LBH Protein LBH in Homo sapiens

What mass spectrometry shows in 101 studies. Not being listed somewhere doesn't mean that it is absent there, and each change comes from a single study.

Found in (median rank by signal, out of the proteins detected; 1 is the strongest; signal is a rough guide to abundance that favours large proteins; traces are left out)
• iPSC-derived dopaminergic neurons  rank 2400 of 8800 (1 study)
• synovial fibroblasts  rank 1700 of 4100 (2 studies, 1200 to 2200)
• peripheral blood mononuclear cells  rank 2100 of 5900 (2 studies, 1500 to 2700)
• cardiac organoids  rank 1900 of 3900 (1 study)
• KGN cells  rank 2000 of 4200 (2 studies, 1400 to 2600)
• tumor interstitial fluid  rank 1500 of 2200 (1 study)
• T cells  rank 2100 of 4200 (2 studies, 1300 to 3000)
• HPAC cells  rank 2200 of 4300 (2 studies, 1300 to 3100)
• coronary artery smooth muscle cells  rank 2100 of 3600 (2 studies)
• embryonic stem cells  rank 3000 of 7200 (1 study)
• A549 cells  rank 3000 of 7100 (6 studies, 2200 to 4800)
• iPSC-derived cardiomyocytes  rank 2900 of 6500 (3 studies, 1300 to 5700)
• bone marrow mesenchymal stromal cells  rank 2800 of 5800 (1 study)
• memory T cells  rank 2800 of 5500 (1 study)
• tonsil  rank 2700 of 5000 (1 study)
• CD3+ T cells  rank 2200 of 3100 (1 study)
• skin fibroblasts  rank 2600 of 4500 (3 studies, 2200 to 4800)
• MDA-MB-468 cells  rank 4200 of 11000 (1 study)
• U2OS cells  rank 3400 of 7000 (4 studies, 2500 to 4700)
• CD4+CCR6+ T cells  rank 3000 of 5000 (1 study)
• RS4;11 cells  rank 3200 of 5800 (1 study)
• HAP1 cells  rank 3700 of 7600 (3 studies, 2700 to 4100)
• HCT116 cells  rank 4500 of 11000 (1 study)
• naive T cells  rank 3200 of 5400 (1 study)
• left ventricle  rank 3300 of 5800 (2 studies, 2400 to 4200)
• hTERT RPE-1 cells  rank 3900 of 7800 (2 studies, 3100 to 4600)
• dental pulp stem cells  rank 3000 of 4400 (1 study)
• cancer-associated fibroblasts  rank 3600 of 6400 (1 study)
• bronchial epithelial cells (Homo sapiens with Severe acute respiratory syndrome coronavirus 2)  rank 3300 of 5400 (1 study)
• A549 cells (Homo sapiens with Severe acute respiratory syndrome coronavirus 2)  rank 3100 of 4500 (1 study)
• mobilized peripheral blood CD34+ cells  rank 4200 of 8300 (1 study)
• SH-SY5Y cells  rank 3800 of 6600 (2 studies, 2700 to 4900)
• HMy2.C1R cells  rank 4100 of 7700 (1 study)
• NT2-D1 cells  rank 3300 of 4800 (1 study)
• neutrophils  rank 3400 of 5000 (1 study)
• K562 cells  rank 3900 of 6700 (2 studies, 2900 to 5000)
• bronchial epithelial cells (Homo sapiens with Severe acute respiratory syndrome-related coronavirus)  rank 3600 of 5400 (1 study)
• KBM-7 cells  rank 4300 of 7500 (1 study)
• Merkel cell carcinoma xenograft tumor (Homo sapiens with Mus musculus)  rank 5200 of 11000 (1 study)
• blood outgrowth endothelial cells  rank 4600 of 8300 (1 study)
• OE33 cells  rank 3800 of 5500 (1 study)
• iPSC-derived neuronal cells  rank 4500 of 7600 (1 study)
• 1BR3-hTERT cells  rank 4400 of 7400 (1 study)
• leukemic stem/progenitor cells  rank 4600 of 7800 (1 study)
• EBC-1 cells  rank 4400 of 7100 (1 study)
• iPSC-derived neural cells  rank 4900 of 8300 (1 study)
• A-498 cells  rank 4700 of 7400 (1 study)
• iPSC-derived retinal pigment epithelium  rank 4900 of 7600 (1 study)
• lentoid bodies  rank 5400 of 8700 (1 study)
• endothelial colony forming cells  rank 5300 of 8300 (1 study)
• ARPE-19 cells  rank 5400 of 8300 (1 study)
• HMC3 cells  rank 5600 of 8200 (1 study)
• cardiac endothelial cells  rank 5800 of 8400 (1 study)
• HEK293 cells  rank 6100 of 9100 (2 studies, 5800 to 6300)
• ovarian tumor  rank 6200 of 8900 (1 study)
• head and neck squamous cell carcinoma tumor  rank 6300 of 9200 (1 study)

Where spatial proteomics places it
• cytosol  U2OS cells

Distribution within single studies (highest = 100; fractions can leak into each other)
• HCC1187 cells 100, HCC1569 cells 29, BT-549 cells 26, HCC70 cells 21, down to LCC2 cells 14
• HCC1599 cells 100, MDA-MB-468 cells 68, SUM185PE cells 46, MDA-MB-231 cells 46, down to MDA-MB-453 cells 28
• SK-MEL-1 cells 100, G-361 cells 25, SK-MEL-3 cells 11, RPMI-7951 cells 7, down to SH-4 cells 4
• HPAC cells 100, AsPC-1 cells 27, SW1990 cells 2

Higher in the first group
• triple-negative breast tumor vs matched adjacent non-tumor tissue [surgically resected breast tissue from patients with triple-negative breast cancer]: 2.3-fold (n=9)
• SARS-CoV-2 infection vs mock, both vehicle-treated [primary normal human bronchial epithelial cells (NHBE) grown in culture]: 2-fold (n=6)
• TGFB1 (10 ng/mL, 48 h) vs untreated [human HCCLM3 hepatocellular carcinoma cells]: 1.8-fold (n=3)
• AOX expression in COX6B1 knockout vs COX6B1 knockout [human HEK293 cells]: 1.6-fold (n=3)
• ATP5F1B knockout vs wild type [human HEK293 cells]: 2.9-fold (n=3)
• SDHA knockout vs control [human HEK293 cells]: 2.7-fold (n=3)
• elesclomol with CuCl2 vs vehicle (DMSO) [human HT-1080 fibrosarcoma cells]: 1.5-fold (n=3)
• ionizing radiation-induced senescence vs proliferating cells [human hTERT RPE-1 retinal pigment epithelial cells]: 3.1-fold (n=4)
• DMAG-17 (3 days) vs untreated [proliferative early-passage human IMR90 lung fibroblasts]: 1.6-fold (n=3)
• day 15 of differentiation vs day 0, wild type [human LUHMES cells differentiated towards neurons in culture]: quantified only in WT day 15 (n=3)
• RMC-7977 (168 h) vs DMSO [human PANC-1 pancreatic cancer cells]: quantified only in RASi 168 h (n=3)
• JNJ-64619178 plus indisulam (96 h) vs DMSO [human PSN1 pancreatic cancer cells]: 1.6-fold (n=8)
• day 3 vs day 0 of neuronal induction, 2D culture [human ReNcell neural stem cells differentiated into neurons]: 2.9-fold (n=2)
• day 8 vs day 0 of neuronal induction, 2D culture [human ReNcell neural stem cells differentiated into neurons]: 2.4-fold (n=2)
• day 18 vs day 0 of neuronal induction, 2D culture [human ReNcell neural stem cells differentiated into neurons]: 5.1-fold (n=2)
• day 3 vs day 0 of neuronal induction, 3D culture [human ReNcell neural stem cells differentiated into neurons]: 2.3-fold (n=2)
• day 18 vs day 0 of neuronal induction, 3D culture [human ReNcell neural stem cells differentiated into neurons]: 2-fold (n=2)

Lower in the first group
• DZNep vs vehicle, SARS-CoV-2 infected [primary normal human bronchial epithelial cells (NHBE) grown in culture]: 1.7-fold (n=6)
• 10-fold excess cysteine vs complete medium (24 h) [human HEK293T cells]: 1.5-fold (n=4)
• MLN4924 vs DMSO in complete medium [human HEK293T cells]: 2-fold (n=4)
• MLN4924 vs DMSO in cysteine-free medium [human HEK293T cells]: 1.7-fold (n=4)
• vaccinia virus 8 h vs 18 h mock [human HFFF-TERT fibroblasts]: 1.4-fold (n=3)
• vaccinia virus 18 h vs 18 h mock [human HFFF-TERT fibroblasts]: 1.5-fold (n=3)
• serum starvation (0.01% FBS, 1 day) vs complete medium [proliferative early-passage human IMR90 lung fibroblasts]: 1.9-fold (n=3)
• iPSC 201B7 vs parental dermal fibroblasts [human induced pluripotent stem cells 201B7 vs human dermal fibroblasts HDF1388 in culture]: 4.8-fold (n=3)
• day 59 duct-like organoids vs day 13 pancreatic progenitors [pancreatic cells differentiated in vitro from human embryonic stem cell line HUES8]: 3-fold (n=3)
• MVA infection (12 h) vs mock-infected (12 h) [PMA-differentiated human THP-1 macrophages]: 2.1-fold (n=2)
• MVA infection with cytosine arabinoside (12 h) vs mock-infected (12 h) [PMA-differentiated human THP-1 macrophages]: 2.3-fold (n=2)
• heat-inactivated MVA (12 h) vs mock-infected (12 h) [PMA-differentiated human THP-1 macrophages]: 1.7-fold (n=2)
• etoposide-resistant WERI-ETOR vs parental WERI-RB1 [human WERI-RB1 retinoblastoma cells]: quantified only in WERI-RB1 (n=5)

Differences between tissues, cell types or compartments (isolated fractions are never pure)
• nucleus vs cytosol, resting cells [Homo sapiens CD4+ T cells]: 5-fold lower (n=3)
• membrane/organelle fraction vs cytosol, resting cells [Homo sapiens CD4+ T cells]: 3.2-fold lower (n=3)
• cultured fibroblasts vs cultured keratinocytes [Homo sapiens]: quantified only in fibroblasts (n=5)
• fibroblast-like synoviocytes vs mesenchymal stromal cells [Homo sapiens]: 1.9-fold higher (n=5)

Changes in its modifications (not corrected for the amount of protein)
• S34 phosphorylation (Q53QV2): orthochromatic stage vs polychromatophilic stage [FACS-sorted erythroid cells from in vitro differentiation of human CD34+ hematopoietic stem and progenitor cells]: 2.6-fold lower (n=4)
• S34 phosphorylation (Q53QV2): SCF (8 min) vs untreated [human skin-derived mast cells cultured from skin]: 2.5-fold higher (n=3)
• S63 phosphorylation (Q53QV2): HBSS starvation (1 h) vs fed DMEM [human A549 cells]: 3.7-fold higher (n=6)
• S63 phosphorylation (Q53QV2): 30 min anti-IgM stimulation vs unstimulated, both with DMSO solvent [human BL-2 Burkitt lymphoma cells]: 1.3-fold higher (n=2)
• S63 phosphorylation (Q53QV2): 10% serum (10 min) vs untreated [human BT-474 cells]: 2-fold lower (n=4)
• S63 phosphorylation (Q53QV2): 10% serum (10 min) vs untreated [human HaCaT cells]: 2.7-fold higher (n=4)
• S63 phosphorylation (Q53QV2): 10% serum (10 min) vs untreated [human ML-1 cells]: 2.7-fold higher (n=4)
• S63 phosphorylation (Q53QV2): DYRK1A(WT)-SFB overexpression vs parental [human RPE-1 retinal pigment epithelial cells]: 2-fold higher (n=4)
• S63 phosphorylation (Q53QV2): kinase-dead DYRK1A(K188R)-SFB vs wild-type DYRK1A-SFB overexpression [human RPE-1 retinal pigment epithelial cells]: 2-fold lower (n=4)
• S63 phosphorylation (Q53QV2): SCF (8 min) vs untreated [human skin-derived mast cells cultured from skin]: 8.2-fold higher (n=3)
• S63 phosphorylation (Q53QV2): SCF (30 min) vs untreated [human skin-derived mast cells cultured from skin]: 7.5-fold higher (n=3)
• S63 phosphorylation (Q53QV2): SCF (8 min) vs untreated [human skin-derived mast cells cultured from foreskin tissue]: 8.2-fold higher (n=3)
• S63 phosphorylation (Q53QV2): SCF (30 min) vs untreated [human skin-derived mast cells cultured from foreskin tissue]: 7.5-fold higher (n=3)
• S63 phosphorylation (Q53QV2): LB-100 (4 µM, 12 h) vs untreated [human SW-480 colorectal adenocarcinoma cells]: 2.6-fold higher (n=4)
• S63 phosphorylation (Q53QV2): trametinib (1 µM, 2 h) vs DMSO [human WM239a melanoma cells stably expressing BRAF V600E]: 3.9-fold lower (n=4)